Tegument protein US24 (US24) in Human cytomegalovirus

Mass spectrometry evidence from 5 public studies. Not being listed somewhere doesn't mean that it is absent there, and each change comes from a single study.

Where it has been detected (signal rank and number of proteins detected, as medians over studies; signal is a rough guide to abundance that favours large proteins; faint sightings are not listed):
- HFFF2 cells (Homo sapiens with Human betaherpesvirus 5) | #1100 of 6800 (1 study)
- HFFF-TERT fibroblasts (Homo sapiens with Human betaherpesvirus 5) | #1900 of 7000 (2 studies, 1300 to 2500)
- fibroblasts (Homo sapiens with human cytomegalovirus) | #1900 of 6600 (1 study)
- fibroblasts (Homo sapiens with Human betaherpesvirus 5) | #2900 of 6900 (1 study)
- HFFF-TERT fibroblasts (Homo sapiens with human cytomegalovirus) | #3400 of 5800 (1 study)